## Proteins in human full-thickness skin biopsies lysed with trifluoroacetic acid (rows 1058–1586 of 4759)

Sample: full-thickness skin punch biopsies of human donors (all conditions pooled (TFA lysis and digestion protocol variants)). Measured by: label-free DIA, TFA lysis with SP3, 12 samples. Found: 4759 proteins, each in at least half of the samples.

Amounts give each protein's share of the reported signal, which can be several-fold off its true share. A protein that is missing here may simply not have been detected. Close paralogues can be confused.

| gene name | amount (ppm) | seen in |
| --- | --- | --- |
| NIBAN1 | 70 | 12/12 |
| CYP51A1 | 70 | 12/12 |
| COTL1 | 70 | 12/12 |
| MGST1 | 70 | 12/12 |
| GLG1 | 70 | 12/12 |
| AFG3L2 | 70 | 12/12 |
| RNPEP | 70 | 12/12 |
| SF3A3 | 69 | 12/12 |
| F10 | 69 | 12/12 |
| ETFB | 69 | 12/12 |
| MYO1B | 69 | 12/12 |
| LYN | 69 | 12/12 |
| EIF3K | 69 | 12/12 |
| PLEKHO2 | 69 | 12/12 |
| PAICS | 68 | 12/12 |
| CZIB | 68 | 12/12 |
| IGKV1-27 | 68 | 12/12 |
| CNN2 | 68 | 12/12 |
| GSS | 68 | 12/12 |
| TRIM28 | 68 | 12/12 |
| RPS5 | 68 | 12/12 |
| ERLIN2 | 68 | 12/12 |
| AHCTF1 | 68 | 12/12 |
| HSD17B4 | 68 | 12/12 |
| GATD3 | 68 | 12/12 |
| SARS1 | 68 | 12/12 |
| PSMC5 | 68 | 12/12 |
| RAB8A | 68 | 12/12 |
| PTPN9 | 68 | 12/12 |
| ADK | 68 | 12/12 |
| RAP1GDS1 | 68 | 12/12 |
| USP7 | 68 | 12/12 |
| CAVIN2 | 67 | 12/12 |
| FERMT3 | 67 | 12/12 |
| ALDH6A1 | 67 | 12/12 |
| NDUFS1 | 67 | 12/12 |
| MAPK14 | 67 | 12/12 |
| TFG | 67 | 12/12 |
| CRKL | 67 | 12/12 |
| ANP32A | 67 | 12/12 |
| C6 | 67 | 12/12 |
| NAPA | 66 | 12/12 |
| CMPK1 | 66 | 12/12 |
| GRWD1 | 66 | 12/12 |
| ALDH3A1 | 66 | 12/12 |
| PARVA | 66 | 12/12 |
| GNA13 | 66 | 12/12 |
| C1R | 66 | 12/12 |
| PSMC3 | 66 | 12/12 |
| NIT2 | 66 | 12/12 |
| TAX1BP3 | 66 | 12/12 |
| UBA6 | 66 | 12/12 |
| IPO5 | 66 | 12/12 |
| IDE | 66 | 12/12 |
| ATP6V1A | 65 | 12/12 |
| GSR | 65 | 12/12 |
| IL18 | 65 | 12/12 |
| LAD1 | 65 | 12/12 |
| SLC2A1 | 65 | 12/12 |
| CORO1B | 65 | 12/12 |
| SEPTIN10 | 65 | 12/12 |
| HNRNPH3 | 65 | 12/12 |
| SLC25A4 | 65 | 12/12 |
| VAPA | 64 | 12/12 |
| FBLN5 | 64 | 12/12 |
| G6PD | 64 | 12/12 |
| RPS19 | 64 | 12/12 |
| PLA2G4A | 64 | 12/12 |
| EIF4A2 | 64 | 12/12 |
| RAB5C | 64 | 12/12 |
| ATIC | 64 | 12/12 |
| MAP2K1 | 64 | 12/12 |
| UQCRH | 64 | 12/12 |
| PEA15 | 64 | 12/12 |
| OLA1 | 64 | 12/12 |
| RSU1 | 64 | 12/12 |
| HLA-DQA1 | 64 | 12/12 |
| PURA | 64 | 12/12 |
| GSTT1 | 63 | 12/12 |
| IQGAP2 | 63 | 12/12 |
| HCLS1 | 63 | 12/12 |
| MECP2 | 63 | 12/12 |
| NSUN2 | 63 | 12/12 |
| PRKAG1 | 63 | 12/12 |
| CXADR | 63 | 12/12 |
| SRP9 | 63 | 12/12 |
| CORO1A | 63 | 12/12 |
| FERMT1 | 63 | 12/12 |
| ZNF185 | 63 | 12/12 |
| SQOR | 62 | 12/12 |
| MICOS13 | 62 | 12/12 |
| PDIA4 | 62 | 12/12 |
| BZW1 | 62 | 12/12 |
| PSMA2 | 62 | 12/12 |
| MMP2 | 62 | 12/12 |
| PGM5 | 62 | 12/12 |
| CALD1 | 62 | 12/12 |
| CDC37 | 62 | 12/12 |
| GNB1 | 62 | 12/12 |
| C2 | 62 | 12/12 |
| SERPINB8 | 62 | 12/12 |
| PHPT1 | 62 | 12/12 |
| EIF6 | 62 | 12/12 |
| UBE2V1 | 62 | 12/12 |
| ATP5F1D | 61 | 12/12 |
| A2ML1 | 61 | 12/12 |
| SUCLA2 | 61 | 12/12 |
| PSMB8 | 61 | 12/12 |
| GPD2 | 61 | 12/12 |
| NUP98 | 61 | 12/12 |
| VWA5A | 61 | 12/12 |
| TPR | 61 | 12/12 |
| NDUFA13 | 61 | 12/12 |
| NUDCD2 | 61 | 12/12 |
| NAP1L1 | 61 | 12/12 |
| ELP3 | 61 | 12/12 |
| EFEMP1 | 60 | 12/12 |
| MRPL37 | 60 | 11/12 |
| DENND4C | 60 | 12/12 |
| VPS13C | 60 | 12/12 |
| CYBRD1 | 60 | 11/12 |
| ECI1 | 60 | 12/12 |
| EIF3F | 60 | 12/12 |
| DDX54 | 60 | 12/12 |
| AP2A1 | 59 | 12/12 |
| AHCYL1 | 59 | 12/12 |
| TRAPPC11 | 59 | 11/12 |
| RPN2 | 59 | 12/12 |
| RAD23A | 59 | 12/12 |
| SNX3 | 59 | 12/12 |
| SDHB | 59 | 12/12 |
| RHOB | 59 | 12/12 |
| PPA2 | 59 | 12/12 |
| COPB1 | 59 | 12/12 |
| RECQL | 59 | 12/12 |
| HPR | 59 | 12/12 |
| UBA2 | 59 | 12/12 |
| SERPINB3 | 59 | 12/12 |
| CLTB | 59 | 12/12 |
| EPS8L2 | 59 | 12/12 |
| HEBP2 | 59 | 12/12 |
| SLC25A1 | 59 | 12/12 |
| PFKFB2 | 58 | 12/12 |
| MAPK13 | 58 | 12/12 |
| CD109 | 58 | 12/12 |
| AP1B1 | 58 | 12/12 |
| PCMT1 | 58 | 12/12 |
| GSDMA | 58 | 12/12 |
| SMYD3 | 58 | 7/12 |
| ASPH | 58 | 12/12 |
| KRT80 | 58 | 12/12 |
| TSG101 | 58 | 12/12 |
| HSD17B12 | 58 | 12/12 |
| MACROD1 | 58 | 12/12 |
| RARS1 | 58 | 12/12 |
| KRT16 | 58 | 12/12 |
| STXBP2 | 57 | 12/12 |
| KIAA1217 | 57 | 12/12 |
| STAT6 | 57 | 12/12 |
| WARS1 | 57 | 12/12 |
| TMED9 | 57 | 12/12 |
| SUGT1 | 57 | 12/12 |
| DEK | 57 | 12/12 |
| STARD10 | 57 | 12/12 |
| VPS4B | 57 | 12/12 |
| CYCS | 57 | 12/12 |
| GNAI3 | 57 | 12/12 |
| RO60 | 57 | 12/12 |
| DENR | 57 | 11/12 |
| RALY | 57 | 12/12 |
| NOP58 | 57 | 12/12 |
| TRA2B | 57 | 12/12 |
| APOM | 57 | 12/12 |
| GGT5 | 57 | 12/12 |
| PRKAR2A | 56 | 12/12 |
| GET3 | 56 | 12/12 |
| HMGCS1 | 56 | 12/12 |
| HDHD3 | 56 | 12/12 |
| AP2M1 | 56 | 12/12 |
| PPA1 | 56 | 12/12 |
| CPQ | 56 | 12/12 |
| PDPR | 56 | 12/12 |
| ACAA2 | 56 | 12/12 |
| PTPN11 | 56 | 12/12 |
| SSBP1 | 56 | 12/12 |
| ISOC1 | 56 | 12/12 |
| STXBP3 | 56 | 12/12 |
| SPRYD4 | 56 | 12/12 |
| CSE1L | 55 | 12/12 |
| FAM98C | 55 | 12/12 |
| SELENOP | 55 | 12/12 |
| NIPSNAP3A | 55 | 12/12 |
| NMT1 | 55 | 12/12 |
| CAB39 | 55 | 12/12 |
| TPD52 | 55 | 12/12 |
| ATP6V1B2 | 55 | 12/12 |
| SBDS | 55 | 12/12 |
| AP3D1 | 55 | 12/12 |
| ARF4 | 55 | 12/12 |
| ATP6V1C1 | 55 | 12/12 |
| PITPNA | 55 | 12/12 |
| PCK2 | 55 | 12/12 |
| RXRA | 54 | 12/12 |
| TNS1 | 54 | 12/12 |
| DYNC1I2 | 54 | 12/12 |
| BASP1 | 54 | 12/12 |
| ASPRV1 | 54 | 12/12 |
| MYCBP2 | 54 | 12/12 |
| PDLIM1 | 54 | 12/12 |
| DHX15 | 54 | 12/12 |
| MGST2 | 54 | 12/12 |
| IFI16 | 54 | 12/12 |
| PSMD2 | 54 | 12/12 |
| MT-ATP6 | 54 | 11/12 |
| HNRNPDL | 54 | 12/12 |
| SCARB2 | 54 | 12/12 |
| QPRT | 53 | 12/12 |
| TMED5 | 53 | 12/12 |
| IMPDH2 | 53 | 12/12 |
| CALU | 53 | 12/12 |
| DCXR | 53 | 12/12 |
| SPTA1 | 53 | 11/12 |
| CACNA2D1 | 53 | 12/12 |
| RTCB | 53 | 12/12 |
| SDHA | 53 | 12/12 |
| LTBP4 | 53 | 12/12 |
| CPNE1 | 53 | 12/12 |
| TMEM40 | 53 | 11/12 |
| AK4 | 52 | 12/12 |
| VPS35L | 52 | 12/12 |
| TMEM87A | 52 | 10/12 |
| CAPRIN1 | 52 | 12/12 |
| EXOC2 | 52 | 12/12 |
| TLN2 | 52 | 12/12 |
| RRAS | 52 | 12/12 |
| GBP1 | 52 | 12/12 |
| TRIM25 | 52 | 12/12 |
| DNAJB1 | 52 | 12/12 |
| IGKV3D-15 | 52 | 12/12 |
| PABPC4 | 52 | 12/12 |
| NDUFA11 | 52 | 12/12 |
| EIF3B | 52 | 12/12 |
| AK3 | 51 | 12/12 |
| EIF3H | 51 | 12/12 |
| CAMK2D | 51 | 12/12 |
| EIF2S3 | 51 | 12/12 |
| LMAN1 | 51 | 12/12 |
| PSMC2 | 51 | 12/12 |
| ATP1B1 | 51 | 12/12 |
| GTF2I | 51 | 12/12 |
| AGA | 51 | 12/12 |
| PRPS2 | 51 | 12/12 |
| ABCD3 | 51 | 12/12 |
| SUCLG2 | 51 | 12/12 |
| SLC12A2 | 51 | 12/12 |
| PSPC1 | 51 | 12/12 |
| BLVRA | 51 | 12/12 |
| PSMC4 | 51 | 12/12 |
| SORBS1 | 51 | 12/12 |
| SIPA1 | 51 | 11/12 |
| DNM1L | 51 | 12/12 |
| MTCH2 | 50 | 12/12 |
| PML | 50 | 12/12 |
| ANXA8L1 | 50 | 12/12 |
| SMARCC2 | 50 | 12/12 |
| COLGALT1 | 50 | 12/12 |
| NPTN | 50 | 12/12 |
| UBXN1 | 50 | 12/12 |
| API5 | 50 | 12/12 |
| STMN1 | 50 | 12/12 |
| SHPK | 50 | 12/12 |
| TNS2 | 50 | 12/12 |
| AP3S1 | 50 | 12/12 |
| PFKP | 50 | 12/12 |
| GFM1 | 50 | 12/12 |
| LARP1 | 50 | 12/12 |
| SPINK5 | 50 | 12/12 |
| ALDH18A1 | 49 | 12/12 |
| FUS | 49 | 12/12 |
| APEH | 49 | 12/12 |
| H6PD | 49 | 12/12 |
| CCDC47 | 49 | 12/12 |
| CRYAB | 49 | 12/12 |
| GSTM5 | 49 | 12/12 |
| EIF3L | 49 | 12/12 |
| TXNDC5 | 49 | 12/12 |
| EPS15L1 | 49 | 12/12 |
| PALMD | 49 | 12/12 |
| CUL2 | 49 | 12/12 |
| IGHV1-8 | 49 | 12/12 |
| TACO1 | 49 | 12/12 |
| SPTB | 48 | 12/12 |
| HINT1 | 48 | 12/12 |
| PAFAH1B2 | 48 | 12/12 |
| MOGS | 48 | 12/12 |
| BCAS2 | 48 | 11/12 |
| LANCL2 | 48 | 12/12 |
| SULT2B1 | 48 | 12/12 |
| PRKACA | 48 | 12/12 |
| SEC22B | 48 | 12/12 |
| PARP1 | 48 | 12/12 |
| ANP32E | 48 | 12/12 |
| LMAN2 | 48 | 12/12 |
| PMEL | 48 | 12/12 |
| PDS5B | 48 | 12/12 |
| DPP4 | 48 | 12/12 |
| CNN3 | 48 | 12/12 |
| UBE2I | 48 | 12/12 |
| SERPINA5 | 48 | 12/12 |
| PPP1CA | 48 | 12/12 |
| IGHD | 48 | 12/12 |
| SDR16C5 | 48 | 12/12 |
| LARS1 | 48 | 12/12 |
| MYO6 | 48 | 12/12 |
| STT3A | 48 | 12/12 |
| BTF3 | 48 | 12/12 |
| PSMD3 | 48 | 12/12 |
| ATP6V1E1 | 47 | 12/12 |
| HSD17B8 | 47 | 12/12 |
| PRPF38B | 47 | 9/12 |
| HPRT1 | 47 | 12/12 |
| PEF1 | 47 | 12/12 |
| IGF2R | 47 | 12/12 |
| EIF3I | 47 | 12/12 |
| PTPN13 | 47 | 12/12 |
| COASY | 47 | 12/12 |
| HIBCH | 47 | 12/12 |
| PMVK | 47 | 12/12 |
| NAPRT | 47 | 12/12 |
| FKBP10 | 47 | 12/12 |
| TTLL12 | 47 | 12/12 |
| C1QA | 47 | 12/12 |
| NAXE | 47 | 12/12 |
| AP2S1 | 47 | 12/12 |
| CD207 | 47 | 12/12 |
| ANXA3 | 47 | 12/12 |
| EIF3D | 47 | 12/12 |
| EIF2B1 | 47 | 12/12 |
| IDH3A | 47 | 12/12 |
| ADD1 | 47 | 12/12 |
| DCTN2 | 47 | 12/12 |
| SKP1 | 47 | 12/12 |
| ACLY | 47 | 12/12 |
| HERC4 | 46 | 12/12 |
| UPF1 | 46 | 12/12 |
| UBTF | 46 | 12/12 |
| ESYT2 | 46 | 12/12 |
| TYMP | 46 | 12/12 |
| TMSB4X | 46 | 12/12 |
| STK24 | 46 | 12/12 |
| TOR1AIP1 | 46 | 12/12 |
| GBE1 | 46 | 12/12 |
| PAFAH1B1 | 46 | 12/12 |
| C8G | 46 | 12/12 |
| FARSA | 46 | 12/12 |
| AQP5 | 46 | 12/12 |
| PTK7 | 46 | 12/12 |
| KRT23 | 46 | 12/12 |
| AP2B1 | 46 | 12/12 |
| XPNPEP1 | 46 | 12/12 |
| NUDT5 | 46 | 12/12 |
| F11R | 46 | 12/12 |
| SF3A1 | 45 | 12/12 |
| NNMT | 45 | 12/12 |
| SFXN3 | 45 | 12/12 |
| IARS1 | 45 | 12/12 |
| PNP | 45 | 12/12 |
| LY6G6C | 45 | 12/12 |
| DNPH1 | 45 | 12/12 |
| SNRPD2 | 45 | 12/12 |
| CLIC4 | 45 | 12/12 |
| ATP5MJ | 45 | 12/12 |
| DNPEP | 45 | 12/12 |
| PPP2R2A | 45 | 12/12 |
| AAMP | 45 | 11/12 |
| SDC4 | 45 | 9/12 |
| SURF4 | 45 | 12/12 |
| CLIC2 | 45 | 12/12 |
| LRPPRC | 45 | 12/12 |
| SNTB2 | 45 | 12/12 |
| PDGFRB | 45 | 12/12 |
| SF3B3 | 45 | 12/12 |
| PSMD13 | 45 | 12/12 |
| PITPNB | 45 | 12/12 |
| EHD4 | 44 | 12/12 |
| FBP1 | 44 | 12/12 |
| FAM162A | 44 | 12/12 |
| BNIP2 | 44 | 12/12 |
| PROM2 | 44 | 12/12 |
| QDPR | 44 | 12/12 |
| DLAT | 44 | 12/12 |
| GNAI1 | 44 | 12/12 |
| CFHR4 | 44 | 12/12 |
| RUFY1 | 44 | 12/12 |
| RPL39/RPL39P5 | 44 | 10/12 |
| VPS18 | 44 | 12/12 |
| ACAT2 | 44 | 12/12 |
| PKN2 | 44 | 12/12 |
| CTBP1 | 44 | 12/12 |
| CMTR1 | 44 | 12/12 |
| DYNC1LI1 | 44 | 12/12 |
| UBE2D3 | 44 | 10/12 |
| IGFALS | 43 | 12/12 |
| MSH2 | 43 | 12/12 |
| EIF4B | 43 | 12/12 |
| RAB5B | 43 | 12/12 |
| ACOT1 | 43 | 12/12 |
| EIF3M | 43 | 12/12 |
| LCMT1 | 43 | 12/12 |
| SSRP1 | 43 | 12/12 |
| FBXO7 | 43 | 12/12 |
| PSMD4 | 43 | 12/12 |
| LTF | 43 | 12/12 |
| ARCN1 | 43 | 12/12 |
| MAGT1 | 43 | 12/12 |
| CD5L | 43 | 12/12 |
| MYADM | 43 | 12/12 |
| RHOG | 43 | 12/12 |
| PSMD7 | 43 | 12/12 |
| SERPINA12 | 43 | 12/12 |
| MAT2A | 43 | 12/12 |
| ATG3 | 43 | 12/12 |
| EIF1AX | 42 | 12/12 |
| PSMB6 | 42 | 12/12 |
| ACADM | 42 | 12/12 |
| LAMB1 | 42 | 12/12 |
| PYGL | 42 | 12/12 |
| SNCA | 42 | 12/12 |
| RPLP2 | 42 | 12/12 |
| MPST | 42 | 12/12 |
| OSBP | 42 | 12/12 |
| PPP1R13L | 42 | 12/12 |
| TMED7 | 42 | 12/12 |
| CC2D1A | 42 | 12/12 |
| LLGL2 | 42 | 12/12 |
| CDSN | 42 | 12/12 |
| RPA3 | 42 | 12/12 |
| CDH13 | 42 | 12/12 |
| HACD3 | 42 | 12/12 |
| LNPEP | 42 | 12/12 |
| PTPN6 | 42 | 12/12 |
| ECM1 | 42 | 12/12 |
| SHMT1 | 42 | 12/12 |
| PSMB5 | 42 | 12/12 |
| FLII | 42 | 12/12 |
| MTPN | 42 | 12/12 |
| IGLV3-19 | 42 | 12/12 |
| NDUFA6 | 42 | 12/12 |
| GLTP | 41 | 12/12 |
| SCRIB | 41 | 12/12 |
| CARHSP1 | 41 | 12/12 |
| AGL | 41 | 12/12 |
| SRP14 | 41 | 12/12 |
| PROS1 | 41 | 12/12 |
| ITGA2 | 41 | 12/12 |
| CPT1A | 41 | 12/12 |
| LRRFIP2 | 41 | 10/12 |
| AMPD2 | 41 | 12/12 |
| SH3GLB2 | 41 | 12/12 |
| NANS | 41 | 12/12 |
| NPC2 | 41 | 12/12 |
| PYCARD | 41 | 12/12 |
| BROX | 40 | 12/12 |
| NDUFA9 | 40 | 12/12 |
| HEXB | 40 | 12/12 |
| RPS27A | 40 | 12/12 |
| RIPK1 | 40 | 12/12 |
| HNRNPUL1 | 40 | 12/12 |
| PSMD14 | 40 | 12/12 |
| DKC1 | 40 | 12/12 |
| UROD | 40 | 12/12 |
| RAB27A | 40 | 12/12 |
| ADD3 | 40 | 12/12 |
| SHTN1 | 40 | 12/12 |
| AP2A2 | 40 | 12/12 |
| DUOX1 | 40 | 12/12 |
| TWF2 | 40 | 12/12 |
| MYO5A | 40 | 12/12 |
| DYNLL2 | 40 | 12/12 |
| DGAT2 | 40 | 7/12 |
| USP47 | 40 | 12/12 |
| UCHL3 | 40 | 12/12 |
| SNRNP70 | 40 | 12/12 |
| ACAD9 | 40 | 12/12 |
| GNA11 | 40 | 12/12 |
| NAMPT | 40 | 12/12 |
| SHBG | 40 | 12/12 |
| GPD1L | 40 | 12/12 |
| GOLGA3 | 40 | 12/12 |
| KPNA6 | 40 | 11/12 |
| NFIC | 40 | 12/12 |
| SH3BGRL | 40 | 12/12 |
| SNX5 | 40 | 12/12 |
| ERAP2 | 40 | 12/12 |
| ATP5PD | 40 | 12/12 |
| NID2 | 40 | 12/12 |
| PRPF40A | 39 | 12/12 |
| PRTN3 | 39 | 7/12 |
| DYNC1LI2 | 39 | 12/12 |
| SCP2 | 39 | 12/12 |
| CD81 | 39 | 12/12 |
| VPS29 | 39 | 12/12 |
| PLD3 | 39 | 12/12 |
| COPS4 | 39 | 12/12 |
| PRKAR1A | 39 | 12/12 |
| ENOPH1 | 39 | 12/12 |
| COPB2 | 39 | 12/12 |
| ALOX15B | 39 | 12/12 |
| DHRS1 | 39 | 12/12 |
| FCGRT | 39 | 12/12 |
| GPHN | 39 | 12/12 |
| TOLLIP | 39 | 12/12 |
| PPP1R7 | 39 | 12/12 |
| SEC61B | 39 | 12/12 |
| ERP44 | 39 | 12/12 |
| RBM8A | 39 | 12/12 |
| SH3GL1 | 39 | 12/12 |
| LAMTOR3 | 39 | 12/12 |
| DIAPH1 | 39 | 12/12 |
| HARS1 | 39 | 12/12 |
| XRN2 | 39 | 12/12 |
| MYDGF | 39 | 12/12 |
| SUPT16H | 39 | 12/12 |
| PTPN1 | 39 | 12/12 |
| CSNK2A1 | 39 | 12/12 |
| IST1 | 39 | 12/12 |
| KRAS | 39 | 12/12 |
| PAXX | 39 | 11/12 |
| USP39 | 39 | 12/12 |